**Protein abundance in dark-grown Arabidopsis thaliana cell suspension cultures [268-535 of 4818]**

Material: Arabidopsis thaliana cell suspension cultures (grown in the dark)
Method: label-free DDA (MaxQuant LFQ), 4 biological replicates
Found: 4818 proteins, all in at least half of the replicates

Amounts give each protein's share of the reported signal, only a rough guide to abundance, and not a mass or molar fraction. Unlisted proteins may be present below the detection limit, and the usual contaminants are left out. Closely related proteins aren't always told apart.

At4g31480 – Coatomer subunit beta-1  0.076%
PDC2 – Pyruvate decarboxylase 2  0.076%
LAP1 – Leucine aminopeptidase 1  0.076%
RPL17B – Large ribosomal subunit protein uL22y  0.076%
RPS13B – Small ribosomal subunit protein uS15y  0.076%
SPDSYN1 – Spermidine synthase 1  0.075%
LKHA4 – Leucine aminopeptidase  0.075%
RPL14B – Large ribosomal subunit protein eL14y  0.075%
HSP90-1 – Heat shock protein 90-1  0.075%
At2g31390 – Probable fructokinase-1  0.074%
GAPB – Glyceraldehyde-3-phosphate dehydrogenase GAPB, chloroplastic  0.074%
At5g55070 – Dihydrolipoyllysine-residue succinyltransferase component of 2-oxoglutarate dehydrogenase complex 1, mitochondrial  0.074%
AXS1 – UDP-D-apiose/UDP-D-xylose synthase 1  0.073%
AT1G70490.7 – Ras-related small GTP-binding family protein  0.073%
RPL34B – Large ribosomal subunit protein eL34y  0.073%
ACX1 – Peroxisomal acyl-coenzyme A oxidase 1  0.073%
CCT7 – T-complex protein 1 subunit eta  0.073%
RPS12A – Small ribosomal subunit protein eS12z  0.073%
PAB4 – Polyadenylate-binding protein 4  0.072%
At3g13930 – Dihydrolipoyllysine-residue acetyltransferase component 2 of pyruvate dehydrogenase complex, mitochondrial  0.072%
ALDH2B4 – Aldehyde dehydrogenase family 2 member B4, mitochondrial  0.072%
ALDH10A9 – Aminoaldehyde dehydrogenase ALDH10A9, peroxisomal  0.072%
RPL30C/RPL30A – Large ribosomal subunit protein eL30x  0.072%
MTHFR1 – Methylenetetrahydrofolate reductase (NADH) 1  0.072%
AT5G11200 – DEAD/DEAH box RNA helicase family protein  0.071%
SSU1 – 3-isopropylmalate dehydratase small subunit 1  0.071%
RPS25B – Small ribosomal subunit protein eS25y  0.071%
CCT8 – T-complex protein 1 subunit theta  0.071%
PDIL1-4 – Protein disulfide isomerase-like 1-4  0.071%
NOP5-2 – Probable nucleolar protein 5-2  0.071%
DJ1A – Protein DJ-1 homolog A  0.069%
At1g70730 – Probable phosphoglucomutase, cytoplasmic 2  0.069%
VHA-E1 – V-type proton ATPase subunit E1  0.068%
PAF1 – Proteasome subunit alpha type-1-A  0.068%
SIR – Assimilatory sulfite reductase (ferredoxin), chloroplastic  0.068%
NTR2 – Thioredoxin reductase 2  0.068%
STR1 – Thiosulfate/3-mercaptopyruvate sulfurtransferase 1, mitochondrial  0.068%
PFP-BETA1 – Pyrophosphate--fructose 6-phosphate 1-phosphotransferase subunit beta 1  0.068%
NIT1 – Nitrilase 1  0.067%
PFP-ALPHA2 – Pyrophosphate--fructose 6-phosphate 1-phosphotransferase subunit alpha 2  0.067%
PHS2 – Alpha-glucan phosphorylase 2, cytosolic  0.067%
ANN2 – Annexin D2  0.067%
CPK3 – Calcium-dependent protein kinase 3  0.066%
GSA2 – Glutamate-1-semialdehyde 2,1-aminomutase 2, chloroplastic  0.066%
RPT1A – 26S proteasome regulatory subunit 7 homolog A  0.066%
XTH4 – Xyloglucan endotransglucosylase/hydrolase protein 4  0.066%
RGP5 – Probable UDP-arabinopyranose mutase 5  0.066%
At2g21390 – Coatomer subunit alpha-2  0.065%
At1g60420 – Probable nucleoredoxin 1  0.065%
ENO1 – Enolase 1, chloroplastic  0.065%
UBA1 – Ubiquitin-activating enzyme E1 1  0.065%
CCT6A – T-complex protein 1 subunit zeta 1  0.065%
TPP2 – Tripeptidyl-peptidase 2  0.065%
RPS26B – Small ribosomal subunit protein eS26z  0.064%
TUBB9 – Tubulin beta-9 chain  0.064%
RPS15AA – Small ribosomal subunit protein uS8z/uS8w  0.064%
RGGC – RGG repeats nuclear RNA binding protein C  0.063%
OASC – Cysteine synthase, mitochondrial  0.063%
AT3G17020 – Adenine nucleotide alpha hydrolases-like superfamily protein  0.063%
FUM1 – Fumarate hydratase 1, mitochondrial  0.062%
SQD1 – UDP-sulfoquinovose synthase, chloroplastic  0.062%
PRS4 – Ribose-phosphate pyrophosphokinase 4  0.062%
NAA15 – N-terminal acetyltransferase A complex auxiliary subunit NAA15  0.062%
G6PD2 – Glucose-6-phosphate 1-dehydrogenase 2, chloroplastic  0.062%
PAG1 – Proteasome subunit alpha type-3  0.062%
ILL4 – IAA-amino acid hydrolase ILR1-like 4  0.062%
At3g22850 – aluminum induced protein with YGL and LRDR motifs  0.062%
CCT1 – T-complex protein 1 subunit alpha  0.061%
VHA-G1 – V-type proton ATPase subunit G1  0.061%
At1g07750 – RmlC-like cupins superfamily protein  0.061%
PAE1 – Proteasome subunit alpha type-5-A  0.061%
RPS29A – Small ribosomal subunit protein uS14z/uS14y/uS14x  0.06%
ALS – Acetolactate synthase, chloroplastic  0.06%
TIF3A1 – Eukaryotic translation initiation factor 3 subunit A  0.06%
RPL22C – Large ribosomal subunit protein eL22y  0.06%
NDPK3/NDK4 – Nucleoside diphosphate kinase III, chloroplastic/mitochondrial  0.06%
ALATS – Alanine--tRNA ligase  0.06%
IDH5 – Isocitrate dehydrogenase [NAD] catalytic subunit 5, mitochondrial  0.059%
RD21B – Probable cysteine protease RD21B  0.059%
RIDA – Reactive Intermediate Deaminase A, chloroplastic  0.059%
At1g60710 – Probable aldo-keto reductase 4  0.059%
PKP1 – Plastidial pyruvate kinase 1, chloroplastic  0.059%
atpB – ATP synthase subunit beta, chloroplastic  0.059%
SHM2 – Serine hydroxymethyltransferase 2, mitochondrial  0.059%
GLN1-1 – Glutamine synthetase cytosolic isozyme 1-1  0.059%
DHAD – Dihydroxy-acid dehydratase, chloroplastic  0.058%
CBF5 – H/ACA ribonucleoprotein complex subunit 4  0.058%
AAE7 – Acetate/butyrate--CoA ligase AAE7, peroxisomal  0.058%
CCT4 – T-complex protein 1 subunit delta  0.058%
ATX1 – Copper transport protein ATX1  0.058%
UCR1-1/UCR1-2 – Cytochrome b-c1 complex subunit Rieske-1, mitochondrial  0.058%
At5g10920 – Argininosuccinate lyase, chloroplastic  0.058%
At1g74260 – Probable phosphoribosylformylglycinamidine synthase, chloroplastic/mitochondrial  0.058%
NAP1;2 – Nucleosome assembly protein 1;2  0.058%
At5g27470 – Serine--tRNA ligase, cytoplasmic  0.058%
RPS19C – Small ribosomal subunit protein eS19x  0.057%
GPX6 – Probable phospholipid hydroperoxide glutathione peroxidase 6, mitochondrial  0.057%
ASP1 – Aspartate aminotransferase, mitochondrial  0.057%
MFP2 – Peroxisomal fatty acid beta-oxidation multifunctional protein MFP2  0.057%
At5g13560 – structural maintenance of chromosomes protein  0.057%
PREP1 – Presequence protease 1, chloroplastic/mitochondrial  0.056%
GAPCP1 – Glyceraldehyde-3-phosphate dehydrogenase GAPCP1, chloroplastic  0.056%
RPL36B – Large ribosomal subunit protein eL36y  0.056%
RPS27A/RPS27B – Small ribosomal subunit protein eS27z  0.056%
HSP70-17 – Heat shock 70 kDa protein 17  0.056%
AT5G56350.1 – Pyruvate kinase family protein  0.055%
HTR4/At1g75600/At1g13370 – Histone H3.3  0.055%
AT3G59820.4 – LETM1-like protein  0.055%
PUMP1 – Mitochondrial uncoupling protein 1  0.055%
RPS10A – Small ribosomal subunit protein eS10z  0.054%
CYP19-3 – Peptidyl-prolyl cis-trans isomerase CYP19-3  0.054%
At2g40660 – Nucleic acid-binding%2C OB-fold-like protein  0.054%
RGGB – RGG repeats nuclear RNA binding protein B  0.053%
RPN2 – Dolichyl-diphosphooligosaccharide--protein glycosyltransferase subunit 2  0.053%
METK3 – S-adenosylmethionine synthase 3  0.053%
At4g22670 – FAM10 family protein At4g22670  0.053%
PRXIIB – Peroxiredoxin-2B  0.053%
RBG8 – Glycine-rich RNA-binding protein 8  0.052%
At3g24170 – Glutathione reductase, cytosolic  0.052%
At5g14590 – Isocitrate dehydrogenase [NADP], chloroplastic/mitochondrial  0.052%
TIC110 – Protein TIC110, chloroplastic  0.052%
TIF3E1 – Eukaryotic translation initiation factor 3 subunit E  0.052%
CYS6 – Cysteine proteinase inhibitor 6  0.052%
ATPC – ATP synthase subunit gamma, mitochondrial  0.052%
AT5G41970.1 – Metal-dependent protein hydrolase  0.052%
CYSC1 – Bifunctional L-3-cyanoalanine synthase/cysteine synthase C1, mitochondrial  0.052%
TIF3C1 – Eukaryotic translation initiation factor 3 subunit C  0.052%
APX3 – L-ascorbate peroxidase 3  0.051%
At1g30230 – Elongation factor 1-delta 1  0.051%
GSH1 – Glutamate--cysteine ligase, chloroplastic  0.051%
LON1 – Lon protease homolog 1, mitochondrial  0.051%
RPL13AB – Large ribosomal subunit protein uL13y  0.051%
AT2G32520 – alpha/beta-Hydrolases superfamily protein  0.051%
IDH1 – Isocitrate dehydrogenase [NAD] regulatory subunit 1, mitochondrial  0.051%
RPT3 – 26S proteasome regulatory subunit 6B homolog  0.051%
AT5G19780.1 – tubulin alpha-5  0.051%
ARD3/ARD2 – Acireductone dioxygenase 3  0.051%
CYC1-2 – Cytochrome c1 2, heme protein, mitochondrial  0.05%
PYRE-F – Uridine 5'-monophosphate synthase  0.05%
RPS24B – Small ribosomal subunit protein eS24y  0.05%
LRX4 – Leucine-rich repeat extensin-like protein 4  0.05%
GLT1 – Glutamate synthase 1 [NADH], chloroplastic  0.05%
ALDH5F1 – Succinate-semialdehyde dehydrogenase, mitochondrial  0.05%
PP2AA2 – Serine/threonine-protein phosphatase 2A 65 kDa regulatory subunit A beta isoform  0.05%
At1g42960 – inner membrane localized protein  0.05%
UXS5/UXS6 – UDP-glucuronic acid decarboxylase 5  0.05%
At5g12410 – THUMP domain-containing protein  0.05%
ASNAP2 – Alpha-soluble NSF attachment protein 2  0.05%
RPL27B – Large ribosomal subunit protein eL27y  0.049%
PHB6 – Prohibitin-6, mitochondrial  0.049%
PBF1 – Proteasome subunit beta type-1  0.049%
At1g23100 – GroES-like family protein  0.049%
GSH2 – Glutathione synthetase, chloroplastic  0.049%
RANBP1A – Ran-binding protein 1 homolog a  0.049%
RH11 – DEAD-box ATP-dependent RNA helicase 11  0.049%
MAP1A – Methionine aminopeptidase 1A  0.049%
At4g24830 – Argininosuccinate synthase, chloroplastic  0.048%
At2g03510 – SPFH/Band 7/PHB domain-containing membrane-associated protein family  0.048%
MSD1 – Superoxide dismutase [Mn] 1, mitochondrial  0.048%
PAP10 – Purple acid phosphatase 10  0.048%
PAD1 – Proteasome subunit alpha type-7-A  0.048%
RPT2A/RPT2B – 26S proteasome regulatory subunit 4 homolog A  0.048%
CPN60B3 – Chaperonin 60 subunit beta 3, chloroplastic  0.048%
AT5G63680 – Pyruvate kinase family protein  0.048%
RPL7C – Large ribosomal subunit protein uL30x  0.048%
PER37 – Peroxidase 37  0.047%
HISN4 – Imidazole glycerol phosphate synthase hisHF, chloroplastic  0.047%
AT3G53750.2 – actin 3  0.047%
SPS1 – Sucrose-phosphate synthase 1  0.047%
PGD2 – 6-phosphogluconate dehydrogenase, decarboxylating 2  0.047%
DPE2 – 4-alpha-glucanotransferase DPE2  0.047%
RPS7C – Small ribosomal subunit protein eS7x  0.047%
RPT4A – 26S proteasome regulatory subunit 10B homolog A  0.047%
PAC1 – Proteasome subunit alpha type-4-A  0.047%
BIG5 – Brefeldin A-inhibited guanine nucleotide-exchange protein 5  0.047%
LACS8 – Long chain acyl-CoA synthetase 8  0.047%
RABD2B – Ras-related protein RABD2b  0.047%
ALDH7B4 – Aldehyde dehydrogenase family 7 member B4  0.046%
MUR1 – GDP-mannose 4,6 dehydratase 2  0.046%
PCNA – Proliferating cellular nuclear antigen 1  0.046%
MDAR2 – Monodehydroascorbate reductase 2  0.046%
HACL – 2-hydroxyacyl-CoA lyase  0.046%
CCT5 – T-complex protein 1 subunit epsilon  0.046%
PDIL1-1 – Protein disulfide isomerase-like 1-1  0.045%
Mge2 – GrpE protein homolog 2, mitochondrial  0.045%
RPN6 – 26S proteasome non-ATPase regulatory subunit 11 homolog  0.045%
PPA6 – Soluble inorganic pyrophosphatase 6, chloroplastic  0.045%
RPT6A/RPT6B – 26S proteasome regulatory subunit 8 homolog A  0.045%
UBP13 – Ubiquitin C-terminal hydrolase 13  0.045%
At3g12390 – Nascent polypeptide-associated complex subunit alpha-like protein 1  0.045%
AT1G63660 – GMP synthase (glutamine-hydrolyzing)%2C putative / glutamine amidotransferase  0.045%
AT4G10750.1 – Phosphoenolpyruvate carboxylase family protein  0.045%
MIRO1 – Mitochondrial Rho GTPase 1  0.045%
Mge1 – GrpE protein homolog 1, mitochondrial  0.045%
TS1 – Threonine synthase 1, chloroplastic  0.044%
HDT3 – Histone deacetylase HDT3  0.044%
PDX13 – Pyridoxal 5'-phosphate synthase subunit PDX1.3  0.044%
GRXC2 – Glutaredoxin-C2  0.044%
UBA2 – Ubiquitin-activating enzyme E1 2  0.044%
RPL10AB – Large ribosomal subunit protein uL1y  0.044%
PHOS32 – Universal stress protein PHOS32  0.044%
RPL35B – Large ribosomal subunit protein uL29y  0.044%
GRF9 – 14-3-3-like protein GF14 mu  0.044%
TRN1 – Transportin-1  0.043%
GRF2 – 14-3-3-like protein GF14 omega  0.043%
At5g13450 – ATP synthase subunit O, mitochondrial  0.043%
IMDH3 – 3-isopropylmalate dehydrogenase 3, chloroplastic  0.043%
DGR2 – Protein DUF642 L-GALACTONO-1,4-LACTONE-RESPONSIVE GENE 2  0.043%
AT5G25780.1 – eukaryotic translation initiation factor 3B-2  0.043%
VHA-C – V-type proton ATPase subunit C  0.043%
GAPC2 – Glyceraldehyde-3-phosphate dehydrogenase GAPC2, cytosolic  0.043%
At1g09620 – Leucine--tRNA ligase, cytoplasmic  0.043%
SHM3 – Serine hydroxymethyltransferase 3, chloroplastic  0.042%
VDAC2 – Mitochondrial outer membrane protein porin 2  0.042%
DAPF – Diaminopimelate epimerase, chloroplastic  0.042%
At5g05010 – Coatomer subunit delta  0.042%
WIN1 – Acetylornithine aminotransferase, chloroplastic/mitochondrial  0.042%
PPI1 – Proton pump-interactor 1  0.042%
RPL21E/RPL21A – Large ribosomal subunit protein eL21x/eL21w  0.042%
TMN9 – Transmembrane 9 superfamily member 9  0.042%
THIC – Phosphomethylpyrimidine synthase, chloroplastic  0.042%
ABCE2 – ABC transporter E family member 2  0.042%
RH38 – DEAD-box ATP-dependent RNA helicase 38  0.042%
PUX5 – Plant UBX domain-containing protein 5  0.042%
PAA2 – Proteasome subunit alpha type-6-B  0.042%
PDC1 – Pyruvate decarboxylase 1  0.042%
OMR1 – Threonine dehydratase biosynthetic, chloroplastic  0.041%
At2g20760 – Clathrin light chain 1  0.041%
DSK2B – Ubiquitin domain-containing protein DSK2b  0.041%
AT1G14810 – semialdehyde dehydrogenase family protein  0.041%
APM1 – Aminopeptidase M1  0.041%
CAC3 – Acetyl-coenzyme A carboxylase carboxyl transferase subunit alpha, chloroplastic  0.041%
CAS – Exportin-2  0.041%
AT5G20160 – Ribosomal protein L7Ae/L30e/S12e/Gadd45 family protein  0.041%
HOP1 – Hsp70-Hsp90 organizing protein 1  0.041%
PRXIIE – Peroxiredoxin-2E, chloroplastic  0.041%
CYC1-1 – Cytochrome c1 1, heme protein, mitochondrial  0.041%
ALDH10A8 – Aminoaldehyde dehydrogenase ALDH10A8, chloroplastic  0.04%
RBP45A – Polyadenylate-binding protein RBP45A  0.04%
UGD2 – UDP-glucose 6-dehydrogenase 2  0.04%
HINT1 – Adenylylsulfatase HINT1  0.04%
NTF2B – Nuclear transport factor 2B  0.04%
RPL19C – Large ribosomal subunit protein eL19y  0.04%
At2g40290 – Eukaryotic translation initiation factor 2 subunit alpha homolog  0.04%
NAP1;1 – Nucleosome assembly protein 1;1  0.04%
PRXIIF – Peroxiredoxin-2F, mitochondrial  0.04%
RPL10A – Large ribosomal subunit protein uL16z  0.04%
ERD14 – Dehydrin ERD14  0.04%
HIR2 – Hypersensitive-induced response protein 2  0.039%
PGIP2 – Polygalacturonase inhibitor 2  0.039%
PBA1 – Proteasome subunit beta type-6  0.039%
GLDP1 – Glycine dehydrogenase (decarboxylating) 1, mitochondrial  0.039%
At5g65750 – 2-oxoglutarate dehydrogenase%2C E1 component  0.039%
AT2G35040 – AICARFT/IMPCHase bienzyme family protein  0.039%
PBB1/PBB2 – Proteasome subunit beta type-7-A  0.039%
CYFBP – Fructose-1,6-bisphosphatase, cytosolic  0.039%
AT1G48860.1 – RNA 3-terminal phosphate cyclase/enolpyruvate transferase%2C alpha/beta  0.039%
MBS2 – Protein METHYLENE BLUE SENSITIVITY 2  0.039%
GLDH – L-galactono-1,4-lactone dehydrogenase, mitochondrial  0.039%
TOC75-3 – Protein TOC75-3, chloroplastic  0.038%
AT5G60160.1 – Zn-dependent exopeptidases superfamily protein  0.038%
GDI1 – Guanosine nucleotide diphosphate dissociation inhibitor 1  0.038%
At1g60730 – Probable aldo-keto reductase 5  0.038%
FAB2 – Stearoyl-[acyl-carrier-protein] 9-desaturase 7, chloroplastic  0.038%
DAP – LL-diaminopimelate aminotransferase, chloroplastic  0.038%
RACK1A – Small ribosomal subunit protein RACK1z  0.038%
TMN3 – Transmembrane 9 superfamily member 3  0.038%
At1g76810 – eukaryotic translation initiation factor 2 (eIF-2) family protein  0.038%